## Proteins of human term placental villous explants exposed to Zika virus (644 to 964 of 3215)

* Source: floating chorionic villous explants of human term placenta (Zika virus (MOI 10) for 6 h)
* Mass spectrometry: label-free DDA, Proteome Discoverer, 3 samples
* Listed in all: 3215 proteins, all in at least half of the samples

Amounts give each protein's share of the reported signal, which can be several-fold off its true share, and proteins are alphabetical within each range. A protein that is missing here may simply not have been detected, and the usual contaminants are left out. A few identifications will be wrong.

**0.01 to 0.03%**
* AARS1, Alanine--tRNA ligase, cytoplasmic
* ABHD12, Lysophosphatidylserine lipase ABHD12
* ACAT1, Acetyl-CoA acetyltransferase, mitochondrial
* ADH5, Alcohol dehydrogenase class-3
* AHCY, Adenosylhomocysteinase
* AIFM1, Apoptosis-inducing factor 1, mitochondrial
* AMOTL1, Angiomotin-like protein 1
* ANP32A, Acidic leucine-rich nuclear phosphoprotein 32 family member A
* ANXA7, Annexin A7
* AOC3, Amine oxidase [copper-containing] 3
* AP1B1, AP-1 complex subunit beta-1
* APOE, Apolipoprotein E
* ARL8B, ADP-ribosylation factor-like protein 8B
* ARPC5, Actin-related protein 2/3 complex subunit 5
* ATIC, Bifunctional purine biosynthesis protein ATIC
* ATP1B3, Sodium/potassium-transporting ATPase subunit beta-3
* ATP5PF, ATP synthase peripheral stalk subunit F6, mitochondrial
* ATP6V1A, V-type proton ATPase catalytic subunit A
* ATXN2, Ataxin-2
* CA2, Carbonic anhydrase 2
* CAND1, Cullin-associated NEDD8-dissociated protein 1
* CAPN1, Calpain-1 catalytic subunit
* CAPNS1, Calpain small subunit 1
* CAPZA2, F-actin-capping protein subunit alpha-2
* CBR1, Carbonyl reductase [NADPH] 1
* CCDC47, PAT complex subunit CCDC47
* CD163, Scavenger receptor cysteine-rich type 1 protein M130
* CDC5L, Cell division cycle 5-like protein
* CHCHD2P9, Putative coiled-coil-helix-coiled-coil-helix domain-containing protein CHCHD2P9, mitochondrial
* CLIC4, Chloride intracellular channel protein 4
* CNDP2, Cytosolic non-specific dipeptidase
* COBLL1, Cordon-bleu protein-like 1
* COL4A2, Collagen alpha-2(IV) chain
* COMT, Catechol O-methyltransferase
* CORO1B, Coronin-1B
* COX6B1, Cytochrome c oxidase subunit 6B1
* CRYAB, Alpha-crystallin B chain
* CTSC, Dipeptidyl peptidase 1
* CTTNBP2NL, CTTNBP2 N-terminal-like protein
* CUL4B, Cullin-4B
* CYC1, Cytochrome c1, heme protein, mitochondrial
* DCTN1, Dynactin subunit 1
* DCTN2, Dynactin subunit 2
* DCXR, L-xylulose reductase
* DDB1, DNA damage-binding protein 1
* DDX5, Probable ATP-dependent RNA helicase DDX5
* DNAJC13, DnaJ homolog subfamily C member 13
* DSG2, Desmoglein-2
* DSTN, Destrin
* DYNLL1, Dynein light chain 1, cytoplasmic
* ECI1, Enoyl-CoA delta isomerase 1, mitochondrial
* EIF2S3, Eukaryotic translation initiation factor 2 subunit 3
* EIF3I, Eukaryotic translation initiation factor 3 subunit I
* EPPK1, Epiplakin
* EPRS1, Bifunctional glutamate/proline--tRNA ligase
* ERLEC1, Endoplasmic reticulum lectin 1
* ESD, S-formylglutathione hydrolase
* ESYT1, Extended synaptotagmin-1
* ETFDH, Electron transfer flavoprotein-ubiquinone oxidoreductase, mitochondrial
* ETHE1, Persulfide dioxygenase ETHE1, mitochondrial
* FABP4, Fatty acid-binding protein, adipocyte
* FBL, rRNA 2'-O-methyltransferase fibrillarin
* FHL1, Four and a half LIM domains protein 1
* FLOT2, Flotillin-2
* GAA, Lysosomal alpha-glucosidase
* GLG1, Golgi apparatus protein 1
* GNA11, Guanine nucleotide-binding protein subunit alpha-11
* GNB1, Guanine nucleotide-binding protein G(I)/G(S)/G(T) subunit beta-1
* GPD2, Glycerol-3-phosphate dehydrogenase, mitochondrial
* GPX1, Glutathione peroxidase 1
* H3C15, Histone H3.2
* HADH, Hydroxyacyl-coenzyme A dehydrogenase, mitochondrial
* HBM, Hemoglobin subunit mu
* HNRNPDL, Heterogeneous nuclear ribonucleoprotein D-like
* HNRNPUL1, Heterogeneous nuclear ribonucleoprotein U-like protein 1
* HSD17B4, Peroxisomal multifunctional enzyme type 2
* IFI16, Gamma-interferon-inducible protein 16
* IGF2BP3, Insulin-like growth factor 2 mRNA-binding protein 3
* IGKC, Immunoglobulin kappa constant
* IGLC2, Immunoglobulin lambda constant 2
* IMPDH2, Inosine-5'-monophosphate dehydrogenase 2
* INF2, Inverted formin-2
* ITGA5, Integrin alpha-5
* KIF5B, Kinesin-1 heavy chain
* LCP1, Plastin-2
* MACF1, Microtubule-actin cross-linking factor 1, isoforms 1/2/3/4/5
* MAPK1, Mitogen-activated protein kinase 1
* MAPRE1, Microtubule-associated protein RP/EB family member 1
* MMRN2, Multimerin-2
* MPP1, 55 kDa erythrocyte membrane protein
* MVP, Major vault protein
* NAPG, Gamma-soluble NSF attachment protein
* NDUFA9, NADH dehydrogenase [ubiquinone] 1 alpha subcomplex subunit 9, mitochondrial
* NIBAN2, Protein Niban 2
* NNT, NAD(P) transhydrogenase, mitochondrial
* NT5E, 5'-nucleotidase
* PARVA, Alpha-parvin
* PCBP2, Poly(rC)-binding protein 2
* PDLIM2, PDZ and LIM domain protein 2
* PGD, 6-phosphogluconate dehydrogenase, decarboxylating
* PICALM, Phosphatidylinositol-binding clathrin assembly protein
* PKP2, Plakophilin-2
* PLPP3, Phospholipid phosphatase 3
* PML, Protein PML
* PPA1, Inorganic pyrophosphatase
* PRKACA, cAMP-dependent protein kinase catalytic subunit alpha
* PSG4, Pregnancy-specific beta-1-glycoprotein 4
* PSMA1, Proteasome subunit alpha type-1
* PSMA6, Proteasome subunit alpha type-6
* PSMC1, 26S proteasome regulatory subunit 4
* PSMC2, 26S proteasome regulatory subunit 7
* PSMC3, 26S proteasome regulatory subunit 6A
* PSMD1, 26S proteasome non-ATPase regulatory subunit 1
* PSMD11, 26S proteasome non-ATPase regulatory subunit 11
* PSMD3, 26S proteasome non-ATPase regulatory subunit 3
* PSMD7, 26S proteasome non-ATPase regulatory subunit 7
* PSME1, Proteasome activator complex subunit 1
* PSPC1, Paraspeckle component 1
* PTMS, Parathymosin
* RAB2A, Ras-related protein Rab-2A
* RALY, RNA-binding protein Raly
* RASA1, Ras GTPase-activating protein 1
* RFTN1, Raftlin
* RPL10A, Large ribosomal subunit protein uL1
* RPL14, Large ribosomal subunit protein eL14
* RPL22, Large ribosomal subunit protein eL22
* RPL27A, Large ribosomal subunit protein uL15
* RPL32, Large ribosomal subunit protein eL32
* RPL34, Large ribosomal subunit protein eL34
* RPL35A, Large ribosomal subunit protein eL33
* RPS17, Small ribosomal subunit protein eS17
* RPS27A, Ubiquitin-ribosomal protein eS31 fusion protein
* RSU1, Ras suppressor protein 1
* RTN4, Reticulon-4
* RTRAF, RNA transcription, translation and transport factor protein
* RUVBL1, RuvB-like 1
* S100A10, Protein S100-A10
* SACM1L, Phosphatidylinositol-3-phosphatase SAC1
* SAFB, Scaffold attachment factor B1
* SAMHD1, Deoxynucleoside triphosphate triphosphohydrolase SAMHD1
* SELENBP1, Methanethiol oxidase
* SERPINB6, Serpin B6
* SERPINF2, Alpha-2-antiplasmin
* SF3B1, Splicing factor 3B subunit 1
* SHMT2, Serine hydroxymethyltransferase, mitochondrial
* SMC3, Structural maintenance of chromosomes protein 3
* SNCA, Alpha-synuclein
* SNRPD2, Small nuclear ribonucleoprotein Sm D2
* SNX1, Sorting nexin-1
* SNX3, Sorting nexin-3
* SNX6, Sorting nexin-6
* SRPK3, SRSF protein kinase 3
* SRSF4, Serine/arginine-rich splicing factor 4
* SSB, Lupus La protein
* ST13, Hsc70-interacting protein
* SUCLA2, Succinate--CoA ligase [ADP-forming] subunit beta, mitochondrial
* SYNE2, Nesprin-2
* TFAM, Transcription factor A, mitochondrial
* THRAP3, Thyroid hormone receptor-associated protein 3
* THY1, Thy-1 membrane glycoprotein
* TMED9, Transmembrane emp24 domain-containing protein 9
* TMPO, Lamina-associated polypeptide 2, isoforms beta/gamma
* TNKS1BP1, 182 kDa tankyrase-1-binding protein
* TRA2B, Transformer-2 protein homolog beta
* TRAPPC3, Trafficking protein particle complex subunit 3
* TUBA1C, Tubulin alpha-1C chain
* TUBA4A, Tubulin alpha-4A chain
* U2AF1, Splicing factor U2AF 35 kDa subunit
* UQCRH, Cytochrome b-c1 complex subunit 6, mitochondrial
* USO1, General vesicular transport factor p115
* VAPA, Vesicle-associated membrane protein-associated protein A
* ZNF185, Zinc finger protein 185
* ZYX, Zyxin

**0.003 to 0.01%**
* ADAM12, Disintegrin and metalloproteinase domain-containing protein 12
* ADAMTSL4, ADAMTS-like protein 4
* AGL, Glycogen debranching enzyme
* ANO6, Anoctamin-6
* AOC1, Diamine oxidase [copper-containing]
* AP3D1, AP-3 complex subunit delta-1
* APOA4, Apolipoprotein A-IV
* APOC3, Apolipoprotein C-III
* APOOL, MICOS complex subunit MIC27
* ARPC4, Actin-related protein 2/3 complex subunit 4
* ATP13A1, Endoplasmic reticulum transmembrane helix translocase
* ATP5IF1, ATPase inhibitor, mitochondrial
* ATP5ME, ATP synthase F(0) complex subunit e, mitochondrial
* B2M, Beta-2-microglobulin
* BAG3, BAG family molecular chaperone regulator 3
* BANF1, Barrier-to-autointegration factor
* BCAT2, Branched-chain-amino-acid aminotransferase, mitochondrial
* C3, Complement C3
* CAPN2, Calpain-2 catalytic subunit
* CAVIN3, Caveolae-associated protein 3
* CDH5, Cadherin-5
* CISD1, CDGSH iron-sulfur domain-containing protein 1
* CNN2, Calponin-2
* COL4A1, Collagen alpha-1(IV) chain
* CRYBG2, Beta/gamma crystallin domain-containing protein 2
* CYFIP1, Cytoplasmic FMR1-interacting protein 1
* DAG1, Dystroglycan 1
* DHRS2, Dehydrogenase/reductase SDR family member 2, mitochondrial
* EFTUD2, 116 kDa U5 small nuclear ribonucleoprotein component
* EIF3D, Eukaryotic translation initiation factor 3 subunit D
* EIF3L, Eukaryotic translation initiation factor 3 subunit L
* EIF4A3, Eukaryotic initiation factor 4A-III
* EIF4H, Eukaryotic translation initiation factor 4H
* ELAVL1, ELAV-like protein 1
* EMC1, ER membrane protein complex subunit 1
* ERH, Enhancer of rudimentary homolog
* ERO1A, ERO1-like protein alpha
* ERP29, Endoplasmic reticulum resident protein 29
* EXOC5, Exocyst complex component 5
* F2, Prothrombin
* FBLN2, Fibulin-2
* FBLN5, Fibulin-5
* FKBP4, Peptidyl-prolyl cis-trans isomerase FKBP4
* FLII, Protein flightless-1 homolog
* FLOT1, Flotillin-1
* FUBP3, Far upstream element-binding protein 3
* GBE1, 1,4-alpha-glucan-branching enzyme
* GFPT1, Glutamine--fructose-6-phosphate aminotransferase [isomerizing] 1
* GNAS, Guanine nucleotide-binding protein G(s) subunit alpha isoforms XLas
* GNG12, Guanine nucleotide-binding protein G(I)/G(S)/G(O) subunit gamma-12
* HACD3, Very-long-chain (3R)-3-hydroxyacyl-CoA dehydratase 3
* HDAC2, Histone deacetylase 2
* HDGF, Hepatoma-derived growth factor
* HINT1, Adenosine 5'-monophosphoramidase HINT1
* HLA-A, HLA class I histocompatibility antigen, A alpha chain
* HMGN2, Non-histone chromosomal protein HMG-17
* HNRNPH2, Heterogeneous nuclear ribonucleoprotein H2
* HSD17B1, 17-beta-hydroxysteroid dehydrogenase type 1
* HSD17B12, Very-long-chain 3-oxoacyl-CoA reductase
* HSDL2, Hydroxysteroid dehydrogenase-like protein 2
* IDH3G, Isocitrate dehydrogenase [NAD] subunit gamma, mitochondrial
* IKBIP, Inhibitor of nuclear factor kappa-B kinase-interacting protein
* KGD4, Alpha-ketoglutarate dehydrogenase component 4
* LAMP1, Lysosome-associated membrane glycoprotein 1
* LEMD2, LEM domain-containing protein 2
* LMCD1, LIM and cysteine-rich domains protein 1
* MAGT1, Dolichyl-diphosphooligosaccharide--protein glycosyltransferase subunit MAGT1
* MEAK7, MTOR-associated protein MEAK7
* MEST, Mesoderm-specific transcript homolog protein
* MYL9, Myosin regulatory light polypeptide 9
* NAP1L4, Nucleosome assembly protein 1-like 4
* NAPA, Alpha-soluble NSF attachment protein
* NCKAP1, Nck-associated protein 1
* NCLN, BOS complex subunit NCLN
* NDUFA4, Cytochrome c oxidase subunit NDUFA4
* NDUFA5, NADH dehydrogenase [ubiquinone] 1 alpha subcomplex subunit 5
* NDUFS3, NADH dehydrogenase [ubiquinone] iron-sulfur protein 3, mitochondrial
* NES, Nestin
* NOMO2, BOS complex subunit NOMO2
* NOP56, Nucleolar protein 56
* NOS3, Nitric oxide synthase 3
* NUP155, Nuclear pore complex protein Nup155
* NUP205, Nuclear pore complex protein Nup205
* OTUB1, Ubiquitin thioesterase OTUB1
* PACSIN2, Protein kinase C and casein kinase substrate in neurons protein 2
* PAPPA, Pappalysin-1
* PBXIP1, Pre-B-cell leukemia transcription factor-interacting protein 1
* PDIA5, Protein disulfide-isomerase A5
* PEBP1, Phosphatidylethanolamine-binding protein 1
* PLGRKT, Plasminogen receptor (KT)
* PLIN3, Perilipin-3
* PRKAR2A, cAMP-dependent protein kinase type II-alpha regulatory subunit
* PSMA4, Proteasome subunit alpha type-4
* PSMA7, Proteasome subunit alpha type-7
* PSMB7, Proteasome subunit beta type-7
* PTGES3, Prostaglandin E synthase 3
* RAB10, Ras-related protein Rab-10
* RAB21, Ras-related protein Rab-21
* RAB6A, Ras-related protein Rab-6A
* RAD23B, UV excision repair protein RAD23 homolog B
* RALB, Ras-related protein Ral-B
* RANGAP1, Ran GTPase-activating protein 1
* REEP5, Receptor expression-enhancing protein 5
* RPL35, Large ribosomal subunit protein uL29
* RPS10, Small ribosomal subunit protein eS10
* RPS24, Small ribosomal subunit protein eS24
* RPS26, Small ribosomal subunit protein eS26
* S100A8, Protein S100-A8
* S100A9, Protein S100-A9
* SCAMP3, Secretory carrier-associated membrane protein 3
* SCARB2, Lysosome membrane protein 2
* SCIN, Scinderin
* SET, Protein SET
* SF3A3, Splicing factor 3A subunit 3
* SF3B2, Splicing factor 3B subunit 2
* SLC39A7, Zinc transporter SLC39A7
* SMARCE1, SWI/SNF-related matrix-associated actin-dependent regulator of chromatin subfamily E member 1
* SNRPB, Small nuclear ribonucleoprotein-associated proteins B and B'
* SNRPG, Small nuclear ribonucleoprotein G
* SORBS1, Sorbin and SH3 domain-containing protein 1
* SORBS2, Sorbin and SH3 domain-containing protein 2
* SPCS3, Signal peptidase complex subunit 3
* SPTLC1, Serine palmitoyltransferase 1
* SRRT, Serrate RNA effector molecule homolog
* SRSF7, Serine/arginine-rich splicing factor 7
* SRSF9, Serine/arginine-rich splicing factor 9
* SSR4, Translocon-associated protein subunit delta
* TACSTD2, Tumor-associated calcium signal transducer 2
* TFPI2, Tissue factor pathway inhibitor 2
* TGFB1I1, Transforming growth factor beta-1-induced transcript 1 protein
* TMEM109, Voltage-gated monoatomic cation channel TMEM109
* TMEM214, Transmembrane protein 214
* TNS3, Tensin-3
* TOP2B, DNA topoisomerase 2-beta
* TOR1AIP1, Torsin-1A-interacting protein 1
* TPP2, Tripeptidyl-peptidase 2
* TRIM25, E3 ubiquitin/ISG15 ligase TRIM25
* TUBB4A, Tubulin beta-4A chain
* TUBB6, Tubulin beta-6 chain
* TXNRD1, Thioredoxin reductase 1, cytoplasmic
* UQCRB, Cytochrome b-c1 complex subunit 7
* UTRN, Utrophin
* VASP, Vasodilator-stimulated phosphoprotein
* VPS28, Vacuolar protein sorting-associated protein 28 homolog
* VWF, von Willebrand factor
* WDR18, WD repeat-containing protein 18
* YWHAG, 14-3-3 protein gamma
* YWHAH, 14-3-3 protein eta